**Pseudomonas aeruginosa grpE – Protein GrpE**

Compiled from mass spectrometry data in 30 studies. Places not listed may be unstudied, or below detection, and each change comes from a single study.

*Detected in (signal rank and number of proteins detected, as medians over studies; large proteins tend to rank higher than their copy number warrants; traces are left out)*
* cultured cells: #270 of 2500 (22 studies, middle half 170 to 460)
* cultured cells (Pseudomonas aeruginosa with Pseudomonas phage phiKZ): #490 of 3000 (2 studies, 220 to 760)
* intracellular in epithelial cells (Pseudomonas aeruginosa with Homo sapiens): #600 of 4200 (1 study)
* cultured cells (Pseudomonas aeruginosa with Pseudomonas phage WCHPA-P1): #1400 of 3400 (1 study)

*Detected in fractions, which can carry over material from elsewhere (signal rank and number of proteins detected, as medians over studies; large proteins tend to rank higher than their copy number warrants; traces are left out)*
* cultured cells, soluble fraction: #89 of 2200 (1 study)
* cultured cells, membranes: #190 of 3600 (1 study)
* cultured cells, cell surface: #170 of 930 (1 study)
* cultured cells, extracellular vesicles: #260 of 1800 (1 study)

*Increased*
* tobramycin (2 h) vs untreated 2 h control — Pseudomonas aeruginosa clinical isolate LESlike1 grown in cation-adjusted Mueller-Hinton broth — 2.2× (n=4)
* oxaborole-resistant mutant 10 vs wild type — Pseudomonas aeruginosa cultured in LB medium to early stationary phase — 1.8× (n=4)
* oxaborole-resistant mutant 11 vs wild type — Pseudomonas aeruginosa cultured in LB medium to early stationary phase — 1.7× (n=4)
* nutrient-replete growth vs 48 h nitrogen starvation — Pseudomonas aeruginosa UCBPP-PA14 cells in MOPS minimal medium — 2.9× (n=4)

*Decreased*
* carbenicillin (4 h) vs untreated 4 h control — Pseudomonas aeruginosa clinical isolate LESB58 grown in cation-adjusted Mueller-Hinton broth — 2× (n=4)
* 6 h vs 1 h of growth — Pseudomonas aeruginosa PA14 liquid cultures — 3.4× (n=4)
* 10 h vs 1 h of growth — Pseudomonas aeruginosa PA14 liquid cultures — 2.9× (n=4)

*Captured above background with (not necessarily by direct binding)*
* heme probe IW02 vs DMSO — probe-labelled, biotin-enriched proteins from Pseudomonas aeruginosa PAO1 cells — 2.3× (n=4)